**Rattus norvegicus Pfkm – ATP-dependent 6-phosphofructokinase, muscle type**

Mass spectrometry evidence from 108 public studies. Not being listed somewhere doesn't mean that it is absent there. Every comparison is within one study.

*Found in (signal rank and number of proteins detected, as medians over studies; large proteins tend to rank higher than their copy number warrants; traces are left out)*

• spinal dorsal horn [#25 of 1700 (1 study)]
• skeletal muscle [#52 of 2600 (2 studies, 31 to 74)]
• tibialis anterior muscle [#33 of 640 (1 study)]
• right atrium [#100 of 5700 (1 study)]
• medial amygdala [#93 of 4500 (1 study)]
• left atrium [#110 of 5600 (1 study)]
• left ventricle [#100 of 5400 (1 study)]
• gastrocnemius muscle [#30 of 400 (1 study)]
• neurointermediate lobe of pituitary [#130 of 7400 (2 studies, 110 to 160)]
• plantaris muscle [#54 of 1100 (1 study)]
• trigeminal ganglion [#130 of 4800 (1 study)]
• neocortex [#110 of 3300 (1 study)]
• hippocampus [#140 of 4000 (11 studies, middle half 110 to 200)]
• cerebellum molecular layer [#180 of 5100 (1 study)]
• right ventricle [#140 of 3200 (2 studies, 110 to 170)]
• cerebellar white matter [#180 of 4900 (1 study)]
• muscle [#100 of 1400 (1 study)]
• cerebrospinal fluid [#84 of 990 (1 study)]
• frontal cortex [#210 of 5800 (2 studies, 120 to 300)]
• brain [#150 of 3000 (8 studies, middle half 140 to 170)]
• cochlea [#150 of 2000 (1 study)]
• heart left ventricle [#200 of 3300 (5 studies, 78 to 290)]
• medial prefrontal cortex [#240 of 4500 (1 study)]
• cerebral cortex [#230 of 3900 (1 study)]
• lateral septum [#230 of 3800 (1 study)]
• nucleus accumbens [#300 of 5900 (2 studies, 290 to 320)]
• heart ventricle [#200 of 2100 (1 study)]
• heart [#210 of 2100 (14 studies, middle half 190 to 280)]
• ependymal cells [#160 of 1100 (1 study)]
• spinal cord [#420 of 5500 (4 studies, 230 to 580)]
• oligodendrocyte precursor cells [#360 of 3400 (1 study)]
• visual cortex [#270 of 1900 (1 study)]
• INS-1E cells [#510 of 6300 (2 studies, 350 to 670)]
• cortical neurons [#440 of 3300 (2 studies, 320 to 570)]
• INS-1 832/13 cells [#490 of 3200 (1 study)]
• cardiomyocytes [#520 of 3500 (4 studies, 200 to 1200)]
• INS-1 cells [#630 of 5000 (1 study)]
• cultured neuronal cells [#710 of 6300 (1 study)]
• submandibular gland [#880 of 4700 (1 study)]
• retina [#340 of 690 (1 study)]
• spermatids [#880 of 4200 (1 study)]
• PC12 cells [#900 of 3600 (3 studies, 230 to 970)]
• thymus [#960 of 3800 (1 study)]
• cardiomyocyte-neuron co-culture [#770 of 2500 (1 study)]
• primitive heart tube [#1300 of 7100 (1 study)]
• spermatocytes [#1100 of 4300 (1 study)]
• kidney [#1200 of 4000 (6 studies, 960 to 2200)]
• cardiac fibroblasts [#1100 of 2800 (1 study)]
• ovary [#1000 of 2400 (1 study)]
• C6 cells [#760 of 1300 (1 study)]
• heart primordium [#1800 of 7200 (1 study)]
• prostate [#1300 of 3900 (1 study)]
• astrocytes [#1300 of 3700 (1 study)]
• R28 cells [#1500 of 4200 (1 study)]
• testis [#1400 of 3000 (4 studies, 1200 to 2000)]
• kidney tubules [#2200 of 5900 (1 study)]
• atrial cardiomyocytes [#1900 of 4400 (1 study)]
• lung [#2100 of 5100 (3 studies, 1300 to 2200)]
• RCS cells [#1700 of 3400 (1 study)]
• Sertoli cells [#2600 of 4400 (1 study)]
• liver [#2400 of 3500 (2 studies, 1600 to 3100)]
• glomerulus [#3200 of 6200 (1 study)]
• bone marrow mesenchymal stromal cells [#4300 of 7300 (1 study)]

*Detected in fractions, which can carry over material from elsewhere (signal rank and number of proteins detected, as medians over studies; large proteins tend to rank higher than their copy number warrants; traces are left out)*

• INS-1E cells, cytoplasm [#89 of 6800 (1 study)]
• prefrontal cortex, synaptosol [#51 of 850 (1 study)]
• prefrontal cortex, non-synaptic mitochondria [#57 of 960 (1 study)]
• hippocampus, synaptosomes [#91 of 2100 (1 study)]
• brain, synaptic vesicles [#98 of 2300 (2 studies, 59 to 140)]
• frontal cortex, synaptosomes [#180 of 6700 (1 study)]
• striatum, membranes [#130 of 2400 (1 study)]
• prefrontal cortex, cytosol [#97 of 1200 (2 studies, 96 to 98)]
• prefrontal cortex, synaptosomes [#130 of 1800 (1 study)]
• hippocampus, synaptoneurosomes [#200 of 3800 (1 study)]
• right ventricle, mitochondria [#220 of 2500 (1 study)]
• heart, mitochondria [#190 of 790 (1 study)]
• PC12 cells, culture medium [#360 of 1900 (1 study)]
• cultured neuronal cells, culture medium [#590 of 2900 (1 study)]
• L6 myoblasts, membranes [#1200 of 6200 (1 study)]
• INS-1E cells, membranes [#1800 of 9300 (1 study)]

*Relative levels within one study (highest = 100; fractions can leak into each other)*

• skeletal muscle 100, brain 15, heart 12, kidney 1, down to liver 1
• skeletal muscle 100, kidney 3, testis 1, lung 1
• tumor cell spheroids 100, angiotumoroids 49, microvascular fragment spheroids 25
• fractions of INS-1E cells: cytoplasm 100, whole 22, membranes 3, nucleus 1

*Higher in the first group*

• angiotumoroids of primary rat breast tumor cells co-cultured with adipose-derived microvascular fragments in low-attachment culture vs spheroids of rat adipose-derived microvascular fragments grown in low-attachment culture | angiotumoroid (tumor cells plus microvascular fragments) vs microvascular fragment spheroid | 1.9-fold (n=4)
• membrane-enriched fraction of rat L6 myoblast cell line differentiated into myotubes | 3 days of differentiation vs undifferentiated myoblasts | 1.5-fold (n=3)
• membrane-enriched fraction of rat L6 myoblast cell line differentiated into myotubes | 7-day myotubes vs undifferentiated myoblasts | 3-fold (n=3)

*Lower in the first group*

• angiotumoroids of primary rat breast tumor cells co-cultured with adipose-derived microvascular fragments in low-attachment culture vs spheroids of primary rat breast tumor cells grown in low-attachment culture | angiotumoroid (tumor cells plus microvascular fragments) vs tumor cell spheroid | 2.1-fold (n=4)
• heart tissue of rats | myocardial infarction vs sham operation, 15 days after operation | 1.5-fold (n=3)
• neonatal rat ventricular myocytes in culture | Tbx18 transduction vs GFP transduction | 1.4-fold (n=5)

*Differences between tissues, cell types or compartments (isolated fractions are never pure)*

• Rattus norvegicus brain | synaptic vesicle fraction vs synaptosome fraction | 2.1-fold higher (n=3)
• Rattus norvegicus | brain vs liver | quantified only in brain (n=3)
• Rattus norvegicus | cardiac fibroblasts vs cardiomyocytes | 3.4-fold lower (n=3)
• Rattus norvegicus INS-1E cells | cytoplasm vs total lysate | 3.3-fold higher (n=3)
• Rattus norvegicus INS-1E cells | membrane fraction vs total lysate | 8.1-fold lower (n=3)
• Rattus norvegicus INS-1E cells | nucleus vs total lysate | 18-fold lower (n=3)
• Rattus norvegicus | kidney vs liver | quantified only in kidney (n=3)
• Rattus norvegicus | tubules vs glomeruli, after ex vivo perifusion | 2.6-fold higher (n=3)
• heart tissue of rats | left atrium vs left ventricle | 1.6-fold lower (n=3)
• Rattus norvegicus | liver vs brain | 46-fold lower (n=8, technical repeats)
• Rattus norvegicus | lung vs kidney | 2.4-fold lower (n=4)
• Rattus norvegicus | skeletal muscle vs liver, both fresh frozen | 22-fold higher (n=4)
• Rattus norvegicus | skeletal muscle vs heart | 10-fold higher (n=8, technical repeats)
• Rattus norvegicus | leg muscle vs kidney | 41-fold higher (n=4)
• Rattus norvegicus | testis vs kidney | 1.7-fold lower (n=4)